== IGF1 versus no IGF1 in primary human myotubes on day 8 of serum-free differentiation (1 to 273 of 546) ==

Human myotubes were grown from biopsy-derived vastus lateralis myoblasts in serum-free medium with palmitate, oleate and carnitine, either with 100 ng/ml IGF1 or without it, and they were compared after eight days. By this point IGF1-treated myotubes are thicker and contract in response to electrical pulse stimulation. IGF1 signals mainly through PI3K-AKT to drive muscle growth and maturation.

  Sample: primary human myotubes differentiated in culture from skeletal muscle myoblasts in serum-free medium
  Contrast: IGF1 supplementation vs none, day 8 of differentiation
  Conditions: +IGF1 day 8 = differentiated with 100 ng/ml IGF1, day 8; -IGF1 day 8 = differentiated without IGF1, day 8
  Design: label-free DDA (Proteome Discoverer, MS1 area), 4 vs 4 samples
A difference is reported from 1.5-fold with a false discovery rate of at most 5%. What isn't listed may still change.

Of 4776 proteins tested, 283 were higher and 263 lower in “+IGF1 day 8” than in “-IGF1 day 8”.

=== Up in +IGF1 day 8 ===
  MYL3 (Myosin light chain 3) [P08590] [10-fold, 3/3 agree]
  MYL1 (Myosin light chain 1/3, skeletal muscle isoform) [P05976] [7.8-fold, 4/4 agree]
  KCTD10 (BTB/POZ domain-containing adapter for CUL3-mediated RhoA degradation protein 3) [Q9H3F6] [7.7-fold, 4/4 agree]
  TMEM263 (Transmembrane protein 263) [Q8WUH6] [6.4-fold, 2/2 agree]
  MYOZ1 (Myozenin-1) [Q9NP98] [6.1-fold, 2/2 agree]
  QPRT (Nicotinate-nucleotide pyrophosphorylase [carboxylating]) [Q15274] [5.9-fold, 4/4 agree]
  ARHGAP12 (Rho GTPase-activating protein 12) [Q8IWW6] [5.7-fold, 4/4 agree]
  MYL2 (Myosin regulatory light chain 2, ventricular/cardiac muscle isoform) [P10916] [5.4-fold, 4/4 agree]
  MYOM1 (Myomesin-1) [P52179] [5.3-fold, 4/4 agree]
  MYOM2 (Myomesin-2) [P54296] [5.2-fold, 4/4 agree]
  PGAM2 (Phosphoglycerate mutase 2) [P15259] [5-fold, 4/4 agree]
  VWA5A (von Willebrand factor A domain-containing protein 5A) [O00534] [4.9-fold, 4/4 agree]
  PYGM (Glycogen phosphorylase, muscle form) [P11217] [4.8-fold, 4/4 agree]
  PHKB (Phosphorylase b kinase regulatory subunit beta) [Q93100] [4.7-fold, 4/4 agree]
  CSRP3 (Cysteine and glycine-rich protein 3) [P50461] [4.7-fold, 4/4 agree]
  CA3 (Carbonic anhydrase 3) [P07451] [4.5-fold, 4/4 agree]
  PACSIN1 (Protein kinase C and casein kinase substrate in neurons protein 1) [Q9BY11] [4.4-fold, 4/4 agree]
  ATP1B4 (Protein ATP1B4) [Q9UN42] [4.4-fold, 4/4 agree]
  TNNI2 (Troponin I, fast skeletal muscle) [P48788] [4.3-fold, 4/4 agree]
  GPD1 (Glycerol-3-phosphate dehydrogenase [NAD(+)], cytoplasmic) [P21695] [4.2-fold, 4/4 agree]
  MUSTN1 (Musculoskeletal embryonic nuclear protein 1) [Q8IVN3] [4.2-fold, 4/4 agree]
  AP1S2 (AP-1 complex subunit sigma-2) [P56377] [4.1-fold, 4/4 agree]
  MYBPC2 (Myosin-binding protein C, fast-type) [Q14324] [4.1-fold, 4/4 agree]
  IFFO2 (Intermediate filament family orphan 2) [Q5TF58] [3.9-fold, 3/3 agree]
  MCUB (Calcium uniporter regulatory subunit MCUb, mitochondrial) [Q9NWR8] [3.9-fold, 4/4 agree]
  MYOT (Myotilin) [Q9UBF9] [3.5-fold, 4/4 agree]
  HSPB6 (Heat shock protein beta-6) [O14558] [3.5-fold, 4/4 agree]
  USP13 (Ubiquitin carboxyl-terminal hydrolase 13) [Q92995] [3.3-fold, 4/4 agree]
  ATP1A4 (Sodium/potassium-transporting ATPase subunit alpha-4) [Q13733] [3.3-fold, 2/2 agree]
  FHL3 (Four and a half LIM domains protein 3) [Q13643] [3.3-fold, 2/2 agree]
  APOL2 (Apolipoprotein L2) [Q9BQE5] [3.3-fold, 4/4 agree]
  TK2 (Thymidine kinase 2, mitochondrial) [O00142] [3.3-fold, 4/4 agree]
  TMLHE (Trimethyllysine dioxygenase, mitochondrial) [Q9NVH6] [3.2-fold, 3/3 agree]
  CRYZL1 (Quinone oxidoreductase-like protein 1) [O95825] [3.2-fold, 4/4 agree]
  MYL11 (Myosin regulatory light chain 11) [Q96A32] [3.1-fold, 4/4 agree]
  CKMT2 (Creatine kinase S-type, mitochondrial) [P17540] [3.1-fold, 4/4 agree]
  MSTO1 (Protein misato homolog 1) [Q9BUK6] [3.1-fold, 4/4 agree]
  TNNT3 (Troponin T, fast skeletal muscle) [P45378] [3.1-fold, 4/4 agree]
  ARPP19 (cAMP-regulated phosphoprotein 19) [P56211] [3-fold, 4/4 agree]
  CERCAM (Inactive glycosyltransferase 25 family member 3) [Q5T4B2] [3-fold, 4/4 agree]
  CAMK2B (Calcium/calmodulin-dependent protein kinase type II subunit beta) [Q13554] [2.9-fold, 4/4 agree]
  TMEM70 (Transmembrane protein 70, mitochondrial) [Q9BUB7] [2.9-fold, 4/4 agree]
  SH3BGRL (Adapter SH3BGRL) [O75368] [2.9-fold, 4/4 agree]
  TNNC2 (Troponin C, skeletal muscle) [P02585] [2.9-fold, 4/4 agree]
  FKBP14 (Peptidyl-prolyl cis-trans isomerase FKBP14) [Q9NWM8] [2.8-fold, 4/4 agree]
  TRAFD1 (TRAF-type zinc finger domain-containing protein 1) [O14545] [2.8-fold, 4/4 agree]
  MYL6 (Myosin light polypeptide 6) [P60660] [2.8-fold, 4/4 agree]
  SMTN (Smoothelin) [P53814] [2.7-fold, 4/4 agree]
  FITM1 (Fat storage-inducing transmembrane protein 1) [A5D6W6] [2.7-fold, 4/4 agree]
  PXDN (Peroxidasin homolog) [Q92626] [2.7-fold, 4/4 agree]
  TXLNB (Beta-taxilin) [Q8N3L3] [2.7-fold, 4/4 agree]
  LRRN1 (Leucine-rich repeat neuronal protein 1) [Q6UXK5] [2.6-fold, 4/4 agree]
  TRIM54 (Tripartite motif-containing protein 54) [Q9BYV2] [2.6-fold, 4/4 agree]
  COQ9 (Ubiquinone biosynthesis protein COQ9, mitochondrial) [O75208] [2.6-fold, 4/4 agree]
  SPARC (SPARC) [P09486] [2.6-fold, 4/4 agree]
  SERPINF1 (Pigment epithelium-derived factor) [P36955] [2.6-fold, 4/4 agree]
  ALPK3 (Alpha-protein kinase 3) [Q96L96] [2.6-fold, 4/4 agree]
  TNIP1 (TNFAIP3-interacting protein 1) [Q15025] [2.5-fold, 3/3 agree]
  MYL6B (Myosin light chain 6B) [P14649] [2.5-fold, 4/4 agree]
  FKBP1A (Peptidyl-prolyl cis-trans isomerase FKBP1A) [P62942] [2.5-fold, 4/4 agree]
  C1orf198 (Uncharacterized protein C1orf198) [Q9H425] [2.5-fold, 4/4 agree]
  ARMC6 (Armadillo repeat-containing protein 6) [Q6NXE6] [2.5-fold, 3/3 agree]
  COL8A1 (Collagen alpha-1(VIII) chain) [P27658] [2.5-fold, 3/3 agree]
  SRL (Sarcalumenin) [Q86TD4] [2.5-fold, 4/4 agree]
  PPT1 (Palmitoyl-protein thioesterase 1) [P50897] [2.4-fold, 4/4 agree]
  DPP4 (Dipeptidyl peptidase 4) [P27487] [2.4-fold, 4/4 agree]
  LMOD3 (Leiomodin-3) [Q0VAK6] [2.4-fold, 4/4 agree]
  MYL4 (Myosin light chain 4) [P12829] [2.4-fold, 4/4 agree]
  PSMA2 (Proteasome subunit alpha type-2) [P25787] [2.4-fold, 4/4 agree]
  MYH3 (Myosin-3) [P11055] [2.4-fold, 4/4 agree]
  NFU1 (NFU1 iron-sulfur cluster scaffold homolog, mitochondrial) [Q9UMS0] [2.4-fold, 4/4 agree]
  EPHB1 (Ephrin type-B receptor 1) [P54762] [2.3-fold, 4/4 agree]
  SQSTM1 (Sequestosome-1) [Q13501] [2.3-fold, 4/4 agree]
  NUDT4 (Diphosphoinositol polyphosphate phosphohydrolase 2) [Q9NZJ9] [2.3-fold, 4/4 agree]
  DCTN5 (Dynactin subunit 5) [Q9BTE1] [2.3-fold, 4/4 agree]
  SDF4 (45 kDa calcium-binding protein) [Q9BRK5] [2.3-fold, 4/4 agree]
  PADI2 (Protein-arginine deiminase type-2) [Q9Y2J8] [2.3-fold, 4/4 agree]
  GNG2 (Guanine nucleotide-binding protein G(I)/G(S)/G(O) subunit gamma-2) [P59768] [2.3-fold, 4/4 agree]
  COX7A2L (Cytochrome c oxidase subunit 7A2-like, mitochondrial) [O14548] [2.3-fold, 4/4 agree]
  GOLT1B (Vesicle transport protein GOT1B) [Q9Y3E0] [2.3-fold, 4/4 agree]
  JPT1 (Jupiter microtubule associated homolog 1) [Q9UK76] [2.3-fold, 4/4 agree]
  TNNC1 (Troponin C, slow skeletal and cardiac muscles) [P63316] [2.3-fold, 4/4 agree]
  MYOM3 (Myomesin-3) [Q5VTT5] [2.3-fold, 4/4 agree]
  GM2A (Ganglioside GM2 activator) [P17900] [2.3-fold, 4/4 agree]
  CLMP (CXADR-like membrane protein) [Q9H6B4] [2.2-fold, 4/4 agree]
  MRPL28 (Large ribosomal subunit protein bL28m) [Q13084] [2.2-fold, 4/4 agree]
  GSTM4 (Glutathione S-transferase Mu 4) [Q03013] [2.2-fold, 4/4 agree]
  ENPP4 (Bis(5'-adenosyl)-triphosphatase ENPP4) [Q9Y6X5] [2.2-fold, 4/4 agree]
  NUCB1 (Nucleobindin-1) [Q02818] [2.2-fold, 4/4 agree]
  PFKM (ATP-dependent 6-phosphofructokinase, muscle type) [P08237] [2.2-fold, 4/4 agree]
  XPNPEP3 (Xaa-Pro aminopeptidase 3) [Q9NQH7] [2.2-fold, 4/4 agree]
  AKR1C2 (Aldo-keto reductase family 1 member C2) [P52895] [2.2-fold, 4/4 agree]
  CASQ2 (Calsequestrin-2) [O14958] [2.2-fold, 4/4 agree]
  SMYD1 (Histone-lysine N-methyltransferase SMYD1) [Q8NB12] [2.2-fold, 4/4 agree]
  MCFD2 (Multiple coagulation factor deficiency protein 2) [Q8NI22] [2.2-fold, 4/4 agree]
  IFT27 (Intraflagellar transport protein 27 homolog) [Q9BW83] [2.2-fold, 4/4 agree]
  KLHL31 (Kelch-like protein 31) [Q9H511] [2.2-fold, 4/4 agree]
  COQ8A (Atypical kinase COQ8A, mitochondrial) [Q8NI60] [2.2-fold, 4/4 agree]
  CD276 (CD276 antigen) [Q5ZPR3] [2.1-fold, 4/4 agree]
  TNNT1 (Troponin T, slow skeletal muscle) [P13805] [2.1-fold, 4/4 agree]
  UBAP2 (Ubiquitin-associated protein 2) [Q5T6F2] [2.1-fold, 4/4 agree]
  COPZ2 (Coatomer subunit zeta-2) [Q9P299] [2.1-fold, 4/4 agree]
  DPYSL4 (Dihydropyrimidinase-related protein 4) [O14531] [2.1-fold, 4/4 agree]
  CNPY2 (Protein canopy homolog 2) [Q9Y2B0] [2.1-fold, 4/4 agree]
  COL4A2 (Collagen alpha-2(IV) chain) [P08572] [2.1-fold, 4/4 agree]
  ANK1 (Ankyrin-1) [P16157] [2.1-fold, 4/4 agree]
  ANKRD44 (Serine/threonine-protein phosphatase 6 regulatory ankyrin repeat subunit B) [Q8N8A2] [2.1-fold, 4/4 agree]
  KLHL40 (Kelch-like protein 40) [Q2TBA0] [2.1-fold, 4/4 agree]
  SOD1 (Superoxide dismutase [Cu-Zn]) [P00441] [2-fold, 4/4 agree]
  POGLUT2 (Protein O-glucosyltransferase 2) [Q6UW63] [2-fold, 4/4 agree]
  SUCLG1 (Succinate--CoA ligase [ADP/GDP-forming] subunit alpha, mitochondrial) [P53597] [2-fold, 4/4 agree]
  CORO6 (Coronin-6) [Q6QEF8] [2-fold, 4/4 agree]
  PREPL (Prolyl endopeptidase-like) [Q4J6C6] [2-fold, 4/4 agree]
  CLCN7 (H(+)/Cl(-) exchange transporter 7) [P51798] [2-fold, 4/4 agree]
  OPTN (Optineurin) [Q96CV9] [2-fold, 4/4 agree]
  PLXNB2 (Plexin-B2) [O15031] [2-fold, 4/4 agree]
  MT-ND4 (NADH-ubiquinone oxidoreductase chain 4) [P03905] [2-fold, 4/4 agree]
  EEF1A2 (Elongation factor 1-alpha 2) [Q05639] [2-fold, 4/4 agree]
  BCAN (Brevican core protein) [Q96GW7] [2-fold, 4/4 agree]
  SH3BGR (SH3 domain-binding glutamic acid-rich protein) [P55822] [2-fold, 4/4 agree]
  FABP3 (Fatty acid-binding protein, heart) [P05413] [2-fold, 4/4 agree]
  SHISA4 (Protein shisa-4) [Q96DD7] [2-fold, 3/3 agree]
  COL4A1 (Collagen alpha-1(IV) chain) [P02462] [2-fold, 4/4 agree]
  HINT1 (Adenosine 5'-monophosphoramidase HINT1) [P49773] [2-fold, 4/4 agree]
  CTSD (Cathepsin D) [P07339] [2-fold, 4/4 agree]
  DNAJB5 (DnaJ homolog subfamily B member 5) [O75953] [2-fold, 4/4 agree]
  MYH1 (Myosin-1) [P12882] [2-fold, 4/4 agree]
  FAM50A (Protein FAM50A) [Q14320] [2-fold, 4/4 agree]
  HSPB2 (Heat shock protein beta-2) [Q16082] [2-fold, 4/4 agree]
  ELAC2 (Zinc phosphodiesterase ELAC protein 2) [Q9BQ52] [2-fold, 4/4 agree]
  RCN2 (Reticulocalbin-2) [Q14257] [2-fold, 4/4 agree]
  LDB3 (LIM domain-binding protein 3) [O75112] [2-fold, 4/4 agree]
  SMPD1 (Sphingomyelin phosphodiesterase) [P17405] [1.9-fold, 4/4 agree]
  RPS27A (Ubiquitin-ribosomal protein eS31 fusion protein) [P62979] [1.9-fold, 4/4 agree]
  RCN3 (Reticulocalbin-3) [Q96D15] [1.9-fold, 4/4 agree]
  GRPEL1 (GrpE protein homolog 1, mitochondrial) [Q9HAV7] [1.9-fold, 4/4 agree]
  CCDC124 (Coiled-coil domain-containing protein 124) [Q96CT7] [1.9-fold, 4/4 agree]

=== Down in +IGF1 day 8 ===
  LRRC39 (Leucine-rich repeat-containing protein 39) [Q96DD0] [37-fold, 2/2 agree]
  RECK (Reversion-inducing cysteine-rich protein with Kazal motifs) [O95980] [7.8-fold, 3/3 agree]
  NLRX1 (NLR family member X1) [Q86UT6] [5.6-fold, 4/4 agree]
  PPP3CC (Serine/threonine-protein phosphatase 2B catalytic subunit gamma isoform) [P48454] [5.3-fold, 4/4 agree]
  RALGPS2 (Ras-specific guanine nucleotide-releasing factor RalGPS2) [Q86X27] [5.1-fold, 4/4 agree]
  ABCC4 (ATP-binding cassette sub-family C member 4) [O15439] [4.6-fold, 2/2 agree]
  WNT5A (Protein Wnt-5a) [P41221] [4.6-fold, 2/2 agree]
  PIP5K1A (Phosphatidylinositol 4-phosphate 5-kinase type-1 alpha) [Q99755] [4.5-fold, 4/4 agree]
  RNF40 (E3 ubiquitin-protein ligase BRE1B) [O75150] [4.4-fold, 4/4 agree]
  ALDH3B1 (Aldehyde dehydrogenase family 3 member B1) [P43353] [4.4-fold, 3/3 agree]
  BLOC1S4 (Biogenesis of lysosome-related organelles complex 1 subunit 4) [Q9NUP1] [4.3-fold, 4/4 agree]
  ACOX3 (Peroxisomal acyl-coenzyme A oxidase 3) [O15254] [4.1-fold, 4/4 agree]
  SERPINE1 (Plasminogen activator inhibitor 1) [P05121] [3.9-fold, 3/3 agree]
  RAPGEF6 (Rap guanine nucleotide exchange factor 6) [Q8TEU7] [3.9-fold, 4/4 agree]
  LPCAT4 (Lysophospholipid acyltransferase LPCAT4) [Q643R3] [3.8-fold, 4/4 agree]
  UTP15 (U3 small nucleolar RNA-associated protein 15 homolog) [Q8TED0] [3.7-fold, 4/4 agree]
  FTH1 (Ferritin heavy chain) [P02794] [3.7-fold, 4/4 agree]
  MACO1 (Macoilin) [Q8N5G2] [3.7-fold, 4/4 agree]
  MELTF (Melanotransferrin) [P08582] [3.7-fold, 4/4 agree]
  GPC2 (Glypican-2) [Q8N158] [3.5-fold, 4/4 agree]
  EGFR (Epidermal growth factor receptor) [P00533] [3.4-fold, 3/3 agree]
  SUPT6H (Transcription elongation factor SPT6) [Q7KZ85] [3.3-fold, 4/4 agree]
  L1CAM (Neural cell adhesion molecule L1) [P32004] [3.2-fold, 4/4 agree]
  SLC44A1 (Choline transporter-like protein 1) [Q8WWI5] [3.1-fold, 4/4 agree]
  NUP133 (Nuclear pore complex protein Nup133) [Q8WUM0] [3.1-fold, 4/4 agree]
  RAB11A (Ras-related protein Rab-11A) [P62491] [3.1-fold, 4/4 agree]
  TAB2 (TGF-beta-activated kinase 1 and MAP3K7-binding protein 2) [Q9NYJ8] [3-fold, 4/4 agree]
  BST1 (ADP-ribosyl cyclase/cyclic ADP-ribose hydrolase 2) [Q10588] [3-fold, 4/4 agree]
  PRXL2B (Prostamide/prostaglandin F synthase) [Q8TBF2] [3-fold, 4/4 agree]
  PTX3 (Pentraxin-related protein PTX3) [P26022] [2.9-fold, 4/4 agree]
  CCN1 (CCN family member 1) [O00622] [2.9-fold, 4/4 agree]
  PPP4R1 (Serine/threonine-protein phosphatase 4 regulatory subunit 1) [Q8TF05] [2.9-fold, 4/4 agree]
  KRT7 (Keratin, type II cytoskeletal 7) [P08729] [2.9-fold, 4/4 agree]
  POGZ (Pogo transposable element with ZNF domain) [Q7Z3K3] [2.9-fold, 4/4 agree]
  PLPP3 (Phospholipid phosphatase 3) [O14495] [2.9-fold, 4/4 agree]
  OGFR (Opioid growth factor receptor) [Q9NZT2] [2.8-fold, 4/4 agree]
  ARIH2 (E3 ubiquitin-protein ligase ARIH2) [O95376] [2.8-fold, 4/4 agree]
  GDI1 (Rab GDP dissociation inhibitor alpha) [P31150] [2.8-fold, 4/4 agree]
  ACAD9 (Complex I assembly factor ACAD9, mitochondrial) [Q9H845] [2.8-fold, 4/4 agree]
  EFEMP2 (EGF-containing fibulin-like extracellular matrix protein 2) [O95967] [2.8-fold, 4/4 agree]
  ANPEP (Aminopeptidase N) [P15144] [2.7-fold, 4/4 agree]
  MGST1 (Microsomal glutathione S-transferase 1) [P10620] [2.7-fold, 4/4 agree]
  KRT19 (Keratin, type I cytoskeletal 19) [P08727] [2.7-fold, 4/4 agree]
  ATP6V0A4 (V-type proton ATPase 116 kDa subunit a 4) [Q9HBG4] [2.7-fold, 4/4 agree]
  MOXD1 (DBH-like monooxygenase protein 1) [Q6UVY6] [2.6-fold, 4/4 agree]
  CD55 (Complement decay-accelerating factor) [P08174] [2.6-fold, 4/4 agree]
  ENG (Endoglin) [P17813] [2.6-fold, 4/4 agree]
  PXN (Paxillin) [P49023] [2.6-fold, 4/4 agree]
  CASP8 (Caspase-8) [Q14790] [2.6-fold, 3/3 agree]
  RANBP10 (Ran-binding protein 10) [Q6VN20] [2.5-fold, 4/4 agree]
  CYGB (Cytoglobin) [Q8WWM9] [2.5-fold, 4/4 agree]
  DHX16 (Pre-mRNA-splicing factor ATP-dependent RNA helicase DHX16) [O60231] [2.5-fold, 4/4 agree]
  ALKBH5 (RNA demethylase ALKBH5) [Q6P6C2] [2.5-fold, 3/3 agree]
  NFIC (Nuclear factor 1 C-type) [P08651] [2.5-fold, 4/4 agree]
  KRT18 (Keratin, type I cytoskeletal 18) [P05783] [2.4-fold, 4/4 agree]
  H1-5 (Histone H1.5) [P16401] [2.4-fold, 4/4 agree]
  TYMP (Thymidine phosphorylase) [P19971] [2.4-fold, 4/4 agree]
  RRP1 (Ribosomal RNA processing protein 1 homolog A) [P56182] [2.4-fold, 4/4 agree]
  CTNNAL1 (Alpha-catulin) [Q9UBT7] [2.4-fold, 4/4 agree]
  PXDC1 (PX domain-containing protein 1) [Q5TGL8] [2.4-fold, 3/3 agree]
  ANKRD2 (Ankyrin repeat domain-containing protein 2) [Q9GZV1] [2.4-fold, 4/4 agree]
  SPIN1 (Spindlin-1) [Q9Y657] [2.4-fold, 3/3 agree]
  STAG2 (Cohesin subunit SA-2) [Q8N3U4] [2.4-fold, 4/4 agree]
  ARL6IP4 (ADP-ribosylation factor-like protein 6-interacting protein 4) [Q66PJ3] [2.4-fold, 3/3 agree]
  TNXB (Tenascin-X) [P22105] [2.3-fold, 4/4 agree]
  CD9 (CD9 antigen) [P21926] [2.3-fold, 4/4 agree]
  AP1B1 (AP-1 complex subunit beta-1) [Q10567] [2.3-fold, 4/4 agree]
  H1-3 (Histone H1.3) [P16402] [2.3-fold, 3/3 agree]
  DEK (Protein DEK) [P35659] [2.3-fold, 4/4 agree]
  NT5E (5'-nucleotidase) [P21589] [2.3-fold, 4/4 agree]
  HCCS (Holocytochrome c-type synthase) [P53701] [2.3-fold, 4/4 agree]
  ALPL (Alkaline phosphatase, tissue-nonspecific isozyme) [P05186] [2.3-fold, 4/4 agree]
  CYP2J2 (Cytochrome P450 2J2) [P51589] [2.3-fold, 4/4 agree]
  CAV1 (Caveolin-1) [Q03135] [2.3-fold, 4/4 agree]
  AJUBA (LIM domain-containing protein ajuba) [Q96IF1] [2.2-fold, 4/4 agree]
  GNAI1 (Guanine nucleotide-binding protein G(i) subunit alpha-1) [P63096] [2.2-fold, 4/4 agree]
  KAT7 (Histone acetyltransferase KAT7) [O95251] [2.2-fold, 3/3 agree]
  AFAP1 (Actin filament-associated protein 1) [Q8N556] [2.2-fold, 4/4 agree]
  FIBP (Acidic fibroblast growth factor intracellular-binding protein) [O43427] [2.2-fold, 4/4 agree]
  AK5 (Adenylate kinase isoenzyme 5) [Q9Y6K8] [2.2-fold, 4/4 agree]
  GLUL (Glutamine synthetase) [P15104] [2.2-fold, 4/4 agree]
  RAB43 (Ras-related protein Rab-43) [Q86YS6] [2.2-fold, 4/4 agree]
  MPHOSPH8 (M-phase phosphoprotein 8) [Q99549] [2.2-fold, 4/4 agree]
  MYH13 (Myosin-13) [Q9UKX3] [2.2-fold, 2/2 agree]
  H2AC21 (Histone H2A type 2-B) [Q8IUE6] [2.2-fold, 4/4 agree]
  SNX9 (Sorting nexin-9) [Q9Y5X1] [2.2-fold, 4/4 agree]
  HDAC4 (Histone deacetylase 4) [P56524] [2.2-fold, 4/4 agree]
  SOD3 (Extracellular superoxide dismutase [Cu-Zn]) [P08294] [2.2-fold, 4/4 agree]
  BNIP3L (BCL2/adenovirus E1B 19 kDa protein-interacting protein 3-like) [O60238] [2.2-fold, 4/4 agree]
  NOC3L (Nucleolar complex protein 3 homolog) [Q8WTT2] [2.2-fold, 4/4 agree]
  MYBPC1 (Myosin-binding protein C, slow-type) [Q00872] [2.2-fold, 4/4 agree]
  CDC73 (Parafibromin) [Q6P1J9] [2.1-fold, 4/4 agree]
  POP1 (Ribonucleases P/MRP protein subunit POP1) [Q99575] [2.1-fold, 4/4 agree]
  DDR2 (Discoidin domain-containing receptor 2) [Q16832] [2.1-fold, 4/4 agree]
  EMD (Emerin) [P50402] [2.1-fold, 4/4 agree]
  CAV3 (Caveolin-3) [P56539] [2.1-fold, 4/4 agree]
  H2AC20 (Histone H2A type 2-C) [Q16777] [2.1-fold, 4/4 agree]
  UBE2F (NEDD8-conjugating enzyme UBE2F) [Q969M7] [2.1-fold, 4/4 agree]
  LACC1 (Purine nucleoside phosphorylase LACC1) [Q8IV20] [2.1-fold, 4/4 agree]
  DCN (Decorin) [P07585] [2.1-fold, 4/4 agree]
  FUCA2 (Plasma alpha-L-fucosidase) [Q9BTY2] [2.1-fold, 4/4 agree]
  RBBP5 (Retinoblastoma-binding protein 5) [Q15291] [2-fold, 4/4 agree]
  S100A8 (Protein S100-A8) [P05109] [2-fold, 4/4 agree]
  GGT5 (Glutathione hydrolase 5 proenzyme) [P36269] [2-fold, 4/4 agree]
  TSPAN6 (Tetraspanin-6) [O43657] [2-fold, 4/4 agree]
  NAV2 (Neuron navigator 2) [Q8IVL1] [2-fold, 4/4 agree]
  CDH13 (Cadherin-13) [P55290] [2-fold, 4/4 agree]
  LXN (Latexin) [Q9BS40] [2-fold, 4/4 agree]
  MDK (Midkine) [P21741] [2-fold, 4/4 agree]
  HMGB2 (High mobility group protein B2) [P26583] [2-fold, 4/4 agree]
  MACROH2A1 (Core histone macro-H2A.1) [O75367] [2-fold, 4/4 agree]
  CAVIN2 (Caveolae-associated protein 2) [O95810] [1.9-fold, 4/4 agree]
  CRNKL1 (Crooked neck-like protein 1) [Q9BZJ0] [1.9-fold, 4/4 agree]
  NDRG1 (Protein NDRG1) [Q92597] [1.9-fold, 4/4 agree]
  PTGFRN (Prostaglandin F2 receptor negative regulator) [Q9P2B2] [1.9-fold, 4/4 agree]
  HMGB1 (High mobility group protein B1) [P09429] [1.9-fold, 4/4 agree]
  PAK1IP1 (p21-activated protein kinase-interacting protein 1) [Q9NWT1] [1.9-fold, 4/4 agree]
  CYBRD1 (Plasma membrane ascorbate-dependent reductase CYBRD1) [Q53TN4] [1.9-fold, 4/4 agree]
  CYRIA (CYFIP-related Rac1 interactor A) [Q9H0Q0] [1.9-fold, 4/4 agree]
  EBNA1BP2 (Probable rRNA-processing protein EBP2) [Q99848] [1.9-fold, 4/4 agree]
  NUP85 (Nuclear pore complex protein Nup85) [Q9BW27] [1.9-fold, 4/4 agree]
  ATP1B1 (Sodium/potassium-transporting ATPase subunit beta-1) [P05026] [1.9-fold, 4/4 agree]
  POLR2C (DNA-directed RNA polymerase II subunit RPB3) [P19387] [1.9-fold, 4/4 agree]
  HTRA3 (Serine protease HTRA3) [P83110] [1.9-fold, 4/4 agree]
  SQOR (Sulfide:quinone oxidoreductase, mitochondrial) [Q9Y6N5] [1.9-fold, 4/4 agree]
  H2AZ2 (Histone H2A.V) [Q71UI9] [1.9-fold, 4/4 agree]
  CDK5 (Cyclin-dependent kinase 5) [Q00535] [1.9-fold, 4/4 agree]
  PAWR (PRKC apoptosis WT1 regulator protein) [Q96IZ0] [1.9-fold, 4/4 agree]
  RAD21 (Double-strand-break repair protein rad21 homolog) [O60216] [1.9-fold, 4/4 agree]
  ZNF326 (DBIRD complex subunit ZNF326) [Q5BKZ1] [1.9-fold, 4/4 agree]
  PROCR (Endothelial protein C receptor) [Q9UNN8] [1.8-fold, 4/4 agree]
  PUDP (Pseudouridine-5'-phosphatase) [Q08623] [1.8-fold, 4/4 agree]
  STX2 (Syntaxin-2) [P32856] [1.8-fold, 4/4 agree]
  AGAP3 (Arf-GAP with GTPase, ANK repeat and PH domain-containing protein 3) [Q96P47] [1.8-fold, 4/4 agree]
  H3C1 (Histone H3.1) [P68431] [1.8-fold, 4/4 agree]
  TRIOBP (TRIO and F-actin-binding protein) [Q9H2D6] [1.8-fold, 4/4 agree]

Z-disc and M-band proteins are higher with IGF1, including myozenin-1, myotilin, CSRP3 and myomesins 1 and 2, as is MUSTN1. So are glycogen and glycolytic enzymes of muscle (PYGM, PHKB, PFKM, PGAM2), GPD1, FABP3 and the fast SERCA pump ATP2A1. Lower proteins include PAI-1, EGFR, L1CAM, melanotransferrin, ferritin heavy chain and HDAC4.